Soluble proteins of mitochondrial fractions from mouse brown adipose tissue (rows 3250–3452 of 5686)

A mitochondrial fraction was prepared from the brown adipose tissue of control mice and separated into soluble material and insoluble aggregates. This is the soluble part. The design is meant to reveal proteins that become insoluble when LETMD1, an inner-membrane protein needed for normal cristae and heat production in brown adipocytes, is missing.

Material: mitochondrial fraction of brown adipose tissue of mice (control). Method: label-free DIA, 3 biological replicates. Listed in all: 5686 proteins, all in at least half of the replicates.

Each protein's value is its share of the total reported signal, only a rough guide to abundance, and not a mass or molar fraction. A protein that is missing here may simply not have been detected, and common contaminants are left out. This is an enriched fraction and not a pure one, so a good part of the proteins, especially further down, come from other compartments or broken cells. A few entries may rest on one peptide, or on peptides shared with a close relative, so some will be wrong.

| gene | accession | amount (ppm) | detected in |
| --- | --- | --- | --- |
| Cdc42ep1 | Q91W92 | 14 | 3/3 |
| Serping1 | P97290 | 14 | 3/3 |
| Acap2 | Q6ZQK5 | 14 | 3/3 |
| Podxl | Q9R0M4 | 14 | 3/3 |
| Enpp3 | Q6DYE8 | 14 | 3/3 |
| Slc43a2 | Q8CGA3 | 14 | 3/3 |
| Vps36 | Q91XD6 | 14 | 3/3 |
| Arfrp1 | Q8BXL7 | 14 | 3/3 |
| Pak3 | Q61036 | 14 | 3/3 |
| Mybpc1 | D3YU50 | 14 | 3/3 |
| Ythdf3 | Q8BYK6 | 14 | 3/3 |
| Cul4a | Q3TCH7 | 14 | 3/3 |
| Ciao1 | Q99KN2 | 14 | 3/3 |
| Coro2b | Q8BH44 | 14 | 3/3 |
| Fzd7 | Q61090 | 14 | 3/3 |
| Csnk1a1 | Q8BK63 | 14 | 3/3 |
| Snrpg | P62309 | 14 | 3/3 |
| Btf3l4 | Q9CQH7 | 14 | 3/3 |
| Map1s | Q8C052 | 14 | 3/3 |
| Alpl | P09242 | 14 | 3/3 |
| Prkce | P16054 | 14 | 3/3 |
| Rbms2 | Q8VC70 | 14 | 3/3 |
| Serpina6 | Q06770 | 14 | 3/3 |
| Ubxn4 | A0A0R4J078 | 14 | 3/3 |
| Blvrb | Q923D2 | 14 | 3/3 |
| Pin1 | Q9QUR7 | 14 | 3/3 |
| Kbtbd11 | Q8BNW9 | 14 | 3/3 |
| Mettl15 | Q9DCL4 | 14 | 3/3 |
| Palmd | Q9JHU2 | 14 | 3/3 |
| Gmpr2 | Q99L27 | 14 | 3/3 |
| H2-Aa | P14434 | 14 | 3/3 |
| Pcmtd2 | Q8BHD8 | 14 | 3/3 |
| Fscn1 | Q61553 | 14 | 3/3 |
| Prkaca | P05132 | 14 | 3/3 |
| Tmem263 | Q9DAM7 | 14 | 3/3 |
| Aspa | Q8R3P0 | 14 | 3/3 |
| Lsm1 | Q8VC85 | 14 | 3/3 |
| Nsun4 | Q9CZ57 | 14 | 3/3 |
| Czib | Q8BHG2 | 14 | 3/3 |
| Manba | A0A0R4J092 | 14 | 3/3 |
| Bloc1s4 | Q8VED2 | 14 | 3/3 |
| Stk4 | Q9JI11 | 14 | 3/3 |
| Focad | A2AKG8 | 14 | 3/3 |
| Mat2a | Q3THS6 | 14 | 3/3 |
| Uap1l1 | Q3TW96 | 14 | 3/3 |
| Ppp2r5b | Q6PD28 | 14 | 3/3 |
| Prrc2a | Q7TSC1 | 14 | 3/3 |
| Mvb12b | Q6KAU4 | 14 | 3/3 |
| Nefl | P08551 | 14 | 3/3 |
| Nt5m | Q8VCE6 | 14 | 3/3 |
| Polg | P54099 | 14 | 3/3 |
| Htra1 | Q9R118 | 14 | 3/3 |
| Cops8 | Q8VBV7 | 14 | 3/3 |
| Pex16 | Q91XC9 | 14 | 3/3 |
| Shtn1 | Q8K2Q9 | 14 | 2/3 |
| Atg9a | Q68FE2 | 14 | 3/3 |
| Mrc2 | Q64449 | 14 | 3/3 |
| Mrpl42 | Q9CPV3 | 14 | 3/3 |
| Wdr24 | Q8CFJ9 | 14 | 3/3 |
| Igkv1-99 | P01631 | 14 | 3/3 |
| Igkv12-46 | A0A140T8P6 | 14 | 3/3 |
| Pank1 | Q8K4K6 | 14 | 3/3 |
| Exoc2 | Q9D4H1 | 14 | 3/3 |
| Niban2 | Q8R1F1 | 14 | 3/3 |
| Cmtm4 | Q8CJ61 | 14 | 3/3 |
| Slc18a2 | Q8BRU6 | 14 | 3/3 |
| Sbf1 | Q6ZPE2 | 14 | 3/3 |
| Cacfd1 | Q8BG21 | 14 | 3/3 |
| Slc25a24 | Q8BMD8 | 14 | 3/3 |
| Slc2a1 | P17809 | 14 | 3/3 |
| Scn4b | Q7M729 | 14 | 3/3 |
| Stk38 | Q91VJ4 | 14 | 3/3 |
| Psmd1 | Q3TXS7 | 14 | 3/3 |
| Glce | Q9EPS3 | 14 | 3/3 |
| Itprid2 | Q922B9 | 14 | 3/3 |
| Enpp5 | Q9EQG7 | 14 | 3/3 |
| Shc1 | P98083 | 14 | 3/3 |
| Gpt2 | Q8BGT5 | 14 | 3/3 |
| Ddx3y | Q62095 | 14 | 3/3 |
| Get4 | Q9D1H7 | 14 | 3/3 |
| Ifitm3 | Q9CQW9 | 14 | 3/3 |
| Hycc1 | Q6P9N1 | 14 | 3/3 |
| Diaph2 | O70566 | 14 | 3/3 |
| Ppp3r1 | Q63810 | 14 | 3/3 |
| Aaas | P58742 | 14 | 3/3 |
| Myo5c | E9Q1F5 | 14 | 3/3 |
| Hdgf | P51859 | 14 | 3/3 |
| Ppp1r9b | Q6R891 | 14 | 3/3 |
| Tor1a | Q9ER39 | 14 | 3/3 |
| Agmo | Q8BS35 | 14 | 3/3 |
| Gfod2 | Q9CYH5 | 14 | 3/3 |
| Tnnt3 | Q9QZ47 | 14 | 3/3 |
| Prkd2 | Q8BZ03 | 14 | 3/3 |
| Gpr108 | Q91WD0 | 14 | 3/3 |
| Wdr45 | Q91VM3 | 14 | 3/3 |
| Alox5 | P48999 | 14 | 3/3 |
| Rbpms2 | Q8VC52 | 14 | 3/3 |
| Arpc5 | Q9CPW4 | 14 | 3/3 |
| Nqo2 | Q9JI75 | 14 | 3/3 |
| Pvr | Q8K094 | 14 | 3/3 |
| Nsun2 | Q1HFZ0 | 14 | 3/3 |
| Fndc3a | Q8BX90 | 14 | 3/3 |
| Gale | Q8R059 | 14 | 3/3 |
| Rfc4 | Q99J62 | 14 | 2/3 |
| Cd82 | P40237 | 14 | 3/3 |
| Pdgfrb | P05622 | 13 | 3/3 |
| Cog2 | Q921L5 | 13 | 3/3 |
| Nme1 | P15532 | 13 | 2/3 |
| Dera | Q91YP3 | 13 | 3/3 |
| Gprin3 | Q8BWS5 | 13 | 3/3 |
| Strn3 | B2RQS1 | 13 | 3/3 |
| Insr | P15208 | 13 | 3/3 |
| Micu3 | Q9CTY5 | 13 | 3/3 |
| Tbxas1 | P36423 | 13 | 3/3 |
| Stau1 | A2A5R8 | 13 | 3/3 |
| Poglut1 | Q8BYB9 | 13 | 3/3 |
| C5 | P06684 | 13 | 3/3 |
| Egln1 | Q91YE3 | 13 | 3/3 |
| Ntmt1 | Q8R2U4 | 13 | 3/3 |
| Eefsec | Q9JHW4 | 13 | 3/3 |
| Birc6 | O88738 | 13 | 3/3 |
| Mtrf1l | Q8BJU9 | 13 | 3/3 |
| Selenos | Q9BCZ4 | 13 | 3/3 |
| Gp1bb | P56400 | 13 | 3/3 |
| Dock1 | Q8BUR4 | 13 | 3/3 |
| Pbdc1 | Q9D0B6 | 13 | 3/3 |
| Them6 | Q80ZW2 | 13 | 3/3 |
| Eif3e | P60229 | 13 | 3/3 |
| Smad1 | P70340 | 13 | 3/3 |
| Svil | Q8K4L3 | 13 | 2/3 |
| Kif13b | A0A286YCV9 | 13 | 3/3 |
| Vps52 | Q8C754 | 13 | 3/3 |
| Cd302 | Q9DCG2 | 13 | 3/3 |
| Exoc5 | Q3TPX4 | 13 | 3/3 |
| Usp12 | Q9D9M2 | 13 | 3/3 |
| Fig4 | Q91WF7 | 13 | 3/3 |
| Tcea1 | P10711 | 13 | 3/3 |
| Nmd3 | Q99L48 | 13 | 3/3 |
| Cald1 | Q8VCQ8 | 13 | 3/3 |
| Naa35 | Q6PHQ8 | 13 | 3/3 |
| Itm2b | O89051 | 13 | 3/3 |
| Ubxn6 | Q99PL6 | 13 | 3/3 |
| Srsf7 | Q8BL97 | 13 | 3/3 |
| Nudt9 | Q8BVU5 | 13 | 2/3 |
| Dcun1d3 | Q8K0V2 | 13 | 3/3 |
| Mtm1 | Q9Z2C5 | 13 | 3/3 |
| Zc3h15 | Q3TIV5 | 13 | 3/3 |
| Gm20521 | D3Z5F7 | 13 | 3/3 |
| Dhx9 | A0A087WPL5 | 13 | 3/3 |
| Sars1 | P26638 | 13 | 3/3 |
| Tmbim6 | Q9D2C7 | 13 | 3/3 |
| TCAIM | Q66JZ4 | 13 | 3/3 |
| Pdlim5 | Q8CI51 | 13 | 3/3 |
| Ctnnb1 | Q02248 | 13 | 3/3 |
| Galm | Q8K157 | 13 | 3/3 |
| Prkcd | P28867 | 13 | 3/3 |
| Ppid | Q9CR16 | 13 | 3/3 |
| Jtb | O88824 | 13 | 3/3 |
| Tppp | Q7TQD2 | 13 | 3/3 |
| Stard13 | Q923Q2 | 13 | 3/3 |
| Serpinb1a | Q9D154 | 13 | 3/3 |
| Cog6 | Q8R3I3 | 13 | 3/3 |
| Arhgap29 | Q8CGF1 | 13 | 3/3 |
| Adh7 | Q64437 | 13 | 3/3 |
| Qsox2 | Q3TMX7 | 13 | 3/3 |
| Ece1 | Q4PZA2 | 13 | 3/3 |
| Lgmn | O89017 | 13 | 3/3 |
| Jph1 | Q9ET80 | 13 | 3/3 |
| Nmt2 | O70311 | 13 | 3/3 |
| Ankrd46 | Q8BTZ5 | 13 | 3/3 |
| Tial1 | P70318 | 13 | 3/3 |
| Sema4a | Q62178 | 13 | 3/3 |
| Dock7 | Q8R1A4 | 13 | 3/3 |
| Fam185a | Q7TPD2 | 13 | 3/3 |
| Ripor1 | Q68FE6 | 13 | 3/3 |
| Alkbh3 | Q8K1E6 | 13 | 3/3 |
| Cyp2j9 | Q924D1 | 13 | 3/3 |
| Syne1 | Q6ZWR6 | 13 | 3/3 |
| Myct1 | Q8R411 | 13 | 3/3 |
| Ccpg1 | Q640L3 | 13 | 2/3 |
| Scarb1 | Q61009 | 13 | 3/3 |
| Bag2 | Q91YN9 | 13 | 3/3 |
| Prelid1 | Q8R107 | 13 | 3/3 |
| Aqp1 | Q02013 | 13 | 3/3 |
| Eif2d | Q61211 | 13 | 3/3 |
| S100a4 | P07091 | 13 | 3/3 |
| Ext1 | P97464 | 13 | 3/3 |
| Glipr2 | Q9CYL5 | 13 | 3/3 |
| Lima1 | Q9ERG0 | 13 | 3/3 |
| Mars1 | E9QB02 | 13 | 3/3 |
| Dgke | Q9R1C6 | 13 | 3/3 |
| Ppp6c | Q9CQR6 | 13 | 3/3 |
| Mbl2 | P41317 | 13 | 3/3 |
| Snca | O55042 | 13 | 3/3 |
| Heatr3 | Q8BQM4 | 13 | 2/3 |
| Pfdn2 | O70591 | 13 | 3/3 |
| Ablim2 | Q8BL65 | 13 | 3/3 |
| Sting1 | Q3TBT3 | 13 | 3/3 |
| Ptprj | E9Q4S7 | 13 | 3/3 |
| Tmpo | Q61029 | 13 | 3/3 |
| Nt5dc3 | Q3UHB1 | 13 | 2/3 |
| Fdft1 | P53798 | 13 | 3/3 |
| Ccm2 | Q8K2Y9 | 13 | 3/3 |